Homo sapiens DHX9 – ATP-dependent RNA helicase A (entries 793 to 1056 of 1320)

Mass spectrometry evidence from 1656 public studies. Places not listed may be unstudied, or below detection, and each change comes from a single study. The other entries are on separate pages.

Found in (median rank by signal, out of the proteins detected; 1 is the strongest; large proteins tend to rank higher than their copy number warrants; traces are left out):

- adrenal medulla	rank 610 of 2400 (1 study)
- primary hepatocytes	rank 920 of 5400 (2 studies, 680 to 1200)
- liver	rank 860 of 4700 (21 studies, middle half 400 to 960)
- vestibular schwannoma	rank 290 of 530 (1 study)
- gastric tumor stroma	rank 500 of 1500 (1 study)
- cartilage	rank 320 of 620 (1 study)
- skin organoid epidermis	rank 1100 of 7100 (1 study)
- HMEC-1 cells	rank 740 of 3300 (1 study)
- menstrual blood-derived mesenchymal stem cells	rank 460 of 1300 (1 study)
- testicular peritubular cells	rank 660 of 2600 (2 studies, 570 to 760)
- visceral adipose tissue	rank 640 of 2400 (2 studies, 540 to 740)
- Huh7 cells (Homo sapiens with Poliovirus)	rank 560 of 1800 (1 study)
- occipital cortex	rank 820 of 3800 (1 study)
- HCT-15 cells	rank 1000 of 5900 (2 studies, 260 to 1800)
- rectal cancer	rank 850 of 4000 (1 study)
- BJ fibroblasts	rank 680 of 2500 (1 study)
- heart left ventricle	rank 890 of 4300 (4 studies, 660 to 1400)
- outer annulus fibrosus	rank 530 of 1500 (1 study)
- hippocampus	rank 890 of 4200 (3 studies, 330 to 1100)
- temporal cortex	rank 960 of 4800 (2 studies, 890 to 1000)
- cerebellar white matter	rank 410 of 890 (1 study)
- vertebral bone marrow	rank 390 of 760 (1 study)
- right atrium	rank 1000 of 5200 (2 studies, 660 to 1400)
- skull	rank 910 of 4200 (2 studies, 830 to 1000)
- thyroid	rank 620 of 1900 (3 studies, 260 to 720)
- HCC1937 cells	rank 920 of 4100 (1 study)
- sputum	rank 680 of 2200 (2 studies, 670 to 690)
- medial ganglionic eminence	rank 400 of 760 (1 study)
- gingival crevicular fluid (Homo sapiens with microbial community)	rank 740 of 2500 (1 study)
- PANC-1 and stellate cell co-culture	rank 700 of 2200 (1 study)
- aortic valve	rank 920 of 3800 (1 study)
- myocardium	rank 800 of 2800 (1 study)
- left ventricle	rank 1100 of 5000 (5 studies, 840 to 1900)
- lateral ganglionic eminence	rank 420 of 770 (1 study)
- interventricular septum	rank 1100 of 5400 (1 study)
- meninges	rank 800 of 2800 (2 studies, 730 to 880)
- mural thrombus	rank 640 of 1700 (1 study)
- cardiac fibroblasts	rank 870 of 3200 (2 studies, 270 to 1500)
- telencephalic organoids	rank 1200 of 5900 (1 study)
- 3D intestinal model	rank 520 of 1100 (1 study)
- gingiva	rank 600 of 1400 (1 study)
- follicular fluid	rank 500 of 980 (1 study)
- bronchoalveolar lavage fluid	rank 1100 of 4600 (1 study)
- frontal cortex	rank 980 of 3700 (5 studies, 630 to 2100)
- trigeminal ganglion	rank 780 of 2300 (1 study)
- hepatocyte spheroids	rank 930 of 3200 (3 studies, 750 to 1000)
- parietal cortex	rank 1000 of 3700 (1 study)
- thrombus	rank 700 of 1800 (2 studies, 690 to 720)
- motor cortex	rank 930 of 3000 (1 study)
- substantia nigra	rank 1200 of 5000 (2 studies, 1100 to 1300)
- duodenum	rank 630 of 1300 (2 studies, 580 to 680)
- red blood cells	rank 520 of 880 (2 studies, 460 to 570)
- left atrial appendage	rank 820 of 2200 (1 study)
- small intestine epithelium	rank 520 of 890 (1 study)
- Huh-7 Lunet cells	rank 910 of 2700 (1 study)
- temporal lobe	rank 1100 of 3800 (1 study)
- left atrium	rank 1300 of 5300 (1 study)
- NUGC-4 cells	rank 880 of 2300 (1 study)
- leukocytes	rank 550 of 880 (1 study)
- dorsal subventricular zone	rank 520 of 770 (1 study)
- melanoma tumor	rank 980 of 2700 (1 study)
- sensorimotor cortex	rank 1100 of 3200 (1 study)
- cerebellar cortex	rank 640 of 1100 (2 studies, 350 to 940)
- right atrial appendage	rank 1200 of 3900 (1 study)
- neural retina	rank 540 of 810 (1 study)
- middle temporal gyrus	rank 1100 of 3200 (1 study)
- anus	rank 980 of 2600 (1 study)
- 3D intestinal model (Homo sapiens with Entamoeba histolytica)	rank 680 of 1200 (1 study)
- uterosacral ligament	rank 580 of 870 (1 study)
- muscle-tendon tissue	rank 1100 of 3000 (1 study)
- subplate	rank 580 of 830 (1 study)
- brainstem	rank 1300 of 4000 (1 study)
- sperm	rank 1400 of 4500 (6 studies, 370 to 2700)
- dental pulp	rank 600 of 870 (1 study)
- carotid atherosclerotic plaque	rank 1100 of 3000 (2 studies, 860 to 1400)
- carotid artery	rank 950 of 2200 (1 study)
- stratum corneum	rank 1200 of 3500 (1 study)
- appendix	rank 970 of 2000 (1 study)
- reticulocytes	rank 740 of 1200 (1 study)
- alveolar type 2 epithelial cells	rank 1100 of 2600 (1 study)
- lymph node perfusate	rank 840 of 1500 (1 study)
- SNU-475 cells	rank 700 of 1000 (1 study)
- infrarenal aorta	rank 1100 of 2300 (1 study)
- seminal vesicle	rank 940 of 1800 (1 study)
- dorsolateral prefrontal cortex	rank 1200 of 2800 (1 study)
- tear fluid	rank 1200 of 3100 (3 studies, 740 to 1600)
- amnion	rank 1100 of 2100 (1 study)
- medulla oblongata	rank 1300 of 2900 (1 study)
- uterine fluid	rank 1200 of 2400 (1 study)
- subcutaneous adipose tissue	rank 1500 of 3900 (3 studies, 840 to 1800)
- femoral artery	rank 1400 of 3600 (1 study)
- heart	rank 1400 of 3500 (4 studies, 210 to 1600)
- MCF7-TR cells	rank 870 of 1300 (1 study)
- endometrial stromal cells	rank 880 of 1300 (1 study)
- bone marrow reticulocytes	rank 1000 of 1700 (1 study)
- germinal vesicle oocytes	rank 1900 of 6000 (1 study)
- skeletal muscle	rank 1200 of 2400 (13 studies, middle half 910 to 1300)
- soleus muscle	rank 1800 of 4700 (2 studies, 1100 to 2600)
- bile	rank 1200 of 2000 (2 studies, 1200 to 1300)
- infected red blood cells (Plasmodium falciparum with Homo sapiens)	rank 1200 of 1900 (1 study)
- left ventricle myocardium	rank 1400 of 2800 (1 study)
- hTERT-BJ-5ta fibroblasts	rank 1300 of 2300 (1 study)
- tumor interstitial fluid	rank 1300 of 2200 (1 study)
- hepatocyte-like cells	rank 1600 of 3300 (1 study)
- surgical drain fluid	rank 1200 of 1700 (1 study)
- skeletal muscle fibers	rank 1300 of 2100 (2 studies, 1300 to 1400)
- HepaRG cells	rank 1400 of 2200 (3 studies, 160 to 1400)
- temporal artery	rank 2200 of 4200 (1 study)
- OE19 cells	rank 2000 of 3200 (1 study)
- occipital artery	rank 2400 of 4200 (1 study)
- blood platelets	rank 2500 of 4100 (1 study)
- 2-cell embryo	rank 4100 of 6100 (1 study)

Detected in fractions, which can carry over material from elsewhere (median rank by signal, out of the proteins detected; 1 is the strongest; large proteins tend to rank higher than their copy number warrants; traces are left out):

- HEK293 cells, chromatin	rank 5 of 4500 (1 study)
- RPE1 cells, chromatin	rank 9 of 4600 (1 study)
- HAP1 cells, nucleus	rank 11 of 2400 (1 study)
- H1299 cells, nuclear inclusions	rank 14 of 3300 (1 study)
- HEK293T cells, FUS droplets	rank 12 of 2400 (1 study)
- fetal cortex cerebroids, insoluble extracellular matrix fraction	rank 17 of 2500 (1 study)
- Huh7 cells, nucleus	rank 23 of 4200 (1 study)
- cerebral cortex, sarkosyl-insoluble fraction	rank 16 of 1800 (1 study)
- REH cells, nucleus	rank 15 of 1400 (1 study)
- pancreatic cancer cell lines, nucleus	rank 22 of 2800 (1 study)
- HEK293 cells, Sarkosyl-soluble fraction	rank 25 of 3300 (1 study)
- Jurkat cells, nucleus	rank 22 of 1900 (1 study)
- KBM-7 cells, chromatin	rank 29 of 3200 (1 study)
- iPSC-derived cortical neurons, insoluble fraction	rank 29 of 3200 (1 study)
- HCT116 cells, nucleus	rank 30 of 3100 (4 studies, 11 to 53)
- SK-BR-3 cells, membranes	rank 27 of 2500 (1 study)
- RPE1 cells, DNA-protein cross-links	rank 27 of 2200 (1 study)
- U2OS cells, microtubule-enriched residue	rank 31 of 2800 (1 study)
- MIHA cells, extracellular vesicles	rank 25 of 1800 (1 study)
- U2OS cells, chromatin	rank 36 of 3600 (2 studies, 32 to 41)
- PNT2 cells, membranes	rank 34 of 3000 (1 study)
- HEK293 cells, nucleus	rank 23 of 1200 (1 study)
- fibroblasts, nucleus (Homo sapiens with Murine respirovirus)	rank 57 of 6600 (1 study)
- HEK293T cells, polyG inclusions	rank 16 of 520 (1 study)
- K562 cells, NP-40-soluble fraction	rank 55 of 5400 (1 study)
- HEK293F cells, nucleus	rank 54 of 5100 (1 study)
- fibroblasts, nucleus	rank 62 of 6600 (1 study)
- kidney organoids, extracellular matrix	rank 50 of 3500 (1 study)
- MOLM-13 cells, mitochondria	rank 40 of 2100 (1 study)
- naive pluripotent stem cells, chromatin	rank 70 of 5600 (1 study)
- rhabdomyosarcoma cells, membranes	rank 65 of 4500 (1 study)
- kidney organoids, cellular fraction	rank 68 of 4100 (1 study)
- NCI-H358 tumoroids, extracellular matrix extract	rank 54 of 2500 (1 study)
- U2OS cells, nucleus	rank 59 of 2300 (2 studies, 57 to 61)
- HEK293T cells, microsomes	rank 100 of 6400 (1 study)
- DiFi cells, extracellular nanoparticles	rank 52 of 1300 (1 study)
- NCI-H358 cells in decellularized lung scaffold, extracellular matrix extract (Homo sapiens with Rattus norvegicus)	rank 80 of 3000 (1 study)
- BEAS-2B cells, nucleus	rank 89 of 3600 (1 study)
- SU-DHL-5 cells, chromatin	rank 88 of 3400 (1 study)
- brain microvessels, microvessels	rank 63 of 1600 (1 study)
- coronary artery endothelial cells, nucleus	rank 56 of 1200 (1 study)
- primary NK cells, extracellular vesicles	rank 72 of 1700 (1 study)
- 16HBE14o- cells, extracellular vesicles	rank 51 of 830 (1 study)
- MHCC97L cells, extracellular vesicles	rank 68 of 1500 (1 study)
- engineered vascular tissue, ECM-enriched extract (guanidine)	rank 160 of 7800 (1 study)
- IMR-90 cells, insoluble fraction	rank 170 of 7300 (1 study)
- K562 cells, lysosomes	rank 120 of 3700 (1 study)
- MHCCLM3 cells, extracellular vesicles	rank 80 of 1500 (1 study)
- MIA PaCa-2 cells, membranes	rank 100 of 2300 (1 study)
- fetal cortex cerebroids, cellular CHAPS-soluble fraction	rank 110 of 2700 (1 study)
- A549 cells, nucleus	rank 86 of 1500 (1 study)
- MDA-MB-231 cells, nucleus	rank 150 of 4600 (1 study)
- endothelial cells, soluble fraction	rank 52 of 530 (1 study)
- Jurkat cells, extracellular vesicles	rank 130 of 3100 (2 studies, 70 to 180)
- HEK293T cells, extracellular vesicles	rank 110 of 2100 (3 studies, 100 to 220)
- cerebral cortex, microvessels	rank 180 of 6100 (1 study)
- HEK293F cells, sucrose cushion pellet	rank 110 of 2000 (1 study)
- BLaER1 cells, chromatin	rank 180 of 4800 (1 study)
- HEK293 cells, nucleoplasm	rank 160 of 3700 (2 studies, 41 to 270)
- PC-3 cells, membranes	rank 180 of 4600 (1 study)
- K562 cells, lysosomal insoluble fraction	rank 160 of 3600 (1 study)
- glioblastoma cells, mitochondria-associated membranes	rank 230 of 7500 (1 study)
- RS4;11 cells, cell surface	rank 140 of 2600 (1 study)
- retina, extracellular vesicles	rank 99 of 1300 (1 study)
- U2OS cells, SDS-insoluble fraction	rank 88 of 1000 (1 study)
- metastatic melanoma tissue, extracellular vesicles	rank 220 of 6000 (1 study)
- KG-1a cells, SMA-resistant membranes	rank 150 of 2700 (1 study)
- MCF-7 cells, extracellular vesicles	rank 130 of 2000 (4 studies, 83 to 210)
- keratinocytes, integrin adhesion complexes	rank 110 of 1500 (1 study)
- breast cancer bone metastatic cells, Dact1 condensates	rank 96 of 1100 (1 study)
- colorectal cancer cell lines, culture medium	rank 190 of 4100 (1 study)
- HCT116 cells, membranes	rank 160 of 3100 (2 studies, 42 to 290)
- CD4+ T cells, extracellular vesicles	rank 94 of 1000 (1 study)
- HCT116 cells, extracellular vesicles	rank 130 of 1800 (1 study)
- NGP cells, plasma membrane	rank 220 of 5500 (1 study)
- HEK293 cells, cytosol	rank 140 of 2200 (2 studies, 50 to 240)
- lung cancer cell lines, culture medium	rank 200 of 4100 (1 study)
- C-33 A cells, cytoplasm	rank 150 of 2300 (1 study)
- HEK293 cells, exported nanoparticle-condensate complexes	rank 160 of 2500 (1 study)
- HNSCC cell lines, culture medium	rank 180 of 3000 (1 study)
- LoVo cells, extracellular vesicles	rank 140 of 2000 (1 study)
- brain microvascular endothelial cells, extracellular vesicles	rank 130 of 1500 (3 studies, 130 to 240)
- MDA-MB-468 cells, culture medium	rank 170 of 2400 (1 study)
- SW480 cells, extracellular vesicles	rank 150 of 2000 (1 study)
- HL-60 cells, nucleus	rank 140 of 1600 (2 studies, 4 to 270)
- T47D cells, mitochondria	rank 160 of 2100 (1 study)
- RT4 cells, amyloid fraction	rank 130 of 1300 (1 study)
- ARH-77 cells, cell surface	rank 180 of 2500 (1 study)
- Huh7 cells, polysomes	rank 110 of 990 (1 study)
- prostate cancer cells, culture medium	rank 220 of 3600 (2 studies, 130 to 300)
- L363 cells, cell surface	rank 200 of 3000 (1 study)
- H1703 cells, culture medium	rank 120 of 1100 (1 study)
- HCT116 cells, nucleoli	rank 110 of 970 (1 study)
- MEG-01 cells, secretome	rank 180 of 2300 (1 study)
- Huh7 cells, cytoplasm	rank 280 of 5700 (1 study)
- Huh7 cells, polysomes (Homo sapiens with Poliovirus)	rank 120 of 990 (1 study)
- kidney tubulointerstitium, extracellular matrix-enriched fraction	rank 150 of 1500 (1 study)
- brain microvascular endothelial cells, extracellular vesicles (Homo sapiens with Escherichia coli)	rank 130 of 1200 (1 study)
- iPSC-derived cardiac fibroblast matrix, decellularized extracellular matrix	rank 290 of 5700 (1 study)
- SH-SY5Y cells, extracellular neuromelanin-like granules	rank 160 of 1900 (1 study)
- HCT116 cells, cytoplasm	rank 210 of 3000 (2 studies, 120 to 300)
- LAPC-4 cells, extracellular vesicles	rank 290 of 5600 (1 study)
- Huh7 cells, polysomes (Homo sapiens with Zika virus)	rank 120 of 960 (1 study)
- virions (Zaire ebolavirus with Homo sapiens)	rank 220 of 3300 (1 study)
- HEK293F cells, cytoplasm	rank 300 of 5700 (1 study)
- KE-37 cells, centrosomes	rank 220 of 3000 (1 study)
- cancer-associated fibroblasts, culture medium	rank 260 of 4100 (1 study)
- frontal cortex, sarkosyl-insoluble fraction	rank 190 of 2100 (1 study)
- K562 cells, extracellular vesicles	rank 170 of 1700 (2 studies, 99 to 250)
- pancreatic cancer cell lines, culture medium	rank 230 of 2900 (2 studies, 170 to 280)
- HBEC34-KT cells, culture medium	rank 300 of 5000 (1 study)
- HEK293 cells, polysome fractions 9-10	rank 230 of 2900 (1 study)
- pancreatic cancer cell lines, cell surface	rank 260 of 3600 (1 study)
- BEL-1 cells, cell surface	rank 210 of 2300 (1 study)
- 16HBE14o- cells, microvesicles	rank 270 of 3800 (1 study)
- Ewing sarcoma xenograft tumors, plasma membrane (Homo sapiens with Mus musculus)	rank 190 of 1800 (1 study)
- Huh7 cells, polysomes (Homo sapiens with Dengue virus)	rank 130 of 880 (1 study)
- PC-3 cells, extracellular vesicles	rank 270 of 3600 (1 study)
- SH-SY5Y cells, cell surface	rank 220 of 2300 (1 study)
- pancreatic cancer stem cells, culture medium	rank 170 of 1400 (1 study)
- fetal cortex cerebroids, soluble ECM fraction	rank 240 of 2800 (1 study)
- MDA-MB-231 cells, culture medium	rank 240 of 2800 (2 studies, 180 to 310)
- COLO 205 cells, extracellular vesicles	rank 210 of 2100 (1 study)
- Caco-2 cells, extracellular vesicles	rank 190 of 1700 (1 study)
- EBV B lymphoblastoid cells, cell surface	rank 250 of 2700 (1 study)
- pancreatic cancer cells, culture medium	rank 170 of 1300 (1 study)
- MDA-MB-231 cells, sheddome supernatant	rank 220 of 2100 (1 study)
- trophectoderm stem cells, nanovesicles	rank 220 of 2100 (1 study)
- NCCIT cells, membranes	rank 280 of 3400 (1 study)
- retina, lysis buffer extract	rank 320 of 4400 (1 study)
- Caco-2 cells, membranes	rank 260 of 2600 (1 study)
- fibroblasts, organelles	rank 420 of 6700 (1 study)
- LNCaP cells, extracellular vesicles	rank 320 of 3800 (1 study)
- H69AR cells, membranes	rank 150 of 830 (1 study)
- HEK293 cells, polysome fractions 11-20	rank 250 of 2300 (1 study)
- KM12L4a cells, culture medium	rank 280 of 2700 (1 study)
- U2OS cells, mitochondria	rank 250 of 2100 (1 study)
- HEK293 cells, soluble fraction	rank 350 of 4300 (1 study)
- REH cells, cell surface	rank 260 of 2300 (1 study)
- KOPN-8 cells, cell surface	rank 260 of 2100 (1 study)
- breast, extracellular matrix	rank 130 of 540 (1 study)
- liver, low-speed pellet	rank 340 of 3600 (1 study)
- HT-29 cells, extracellular vesicles	rank 270 of 2300 (1 study)
- fibroblasts, ribosomes	rank 110 of 380 (1 study)
- JEG-3 cells, extracellular vesicles	rank 230 of 1600 (1 study)
- RPMI 8226 cells, cell surface	rank 310 of 2900 (2 studies, 300 to 320)
- HUVEC, extracellular matrix deposit	rank 240 of 1700 (1 study)
- MT-2 cells, culture medium (Homo sapiens with human T-lymphotropic virus 1)	rank 170 of 830 (1 study)
- substantia nigra pars compacta, neuromelanin granules	rank 210 of 1200 (1 study)
- HCT116 cells, mitochondria	rank 320 of 2700 (1 study)
- SK-N-AS cells, plasma membrane	rank 400 of 4400 (1 study)
- angular gyrus, Sarkosyl-soluble fraction	rank 390 of 4000 (1 study)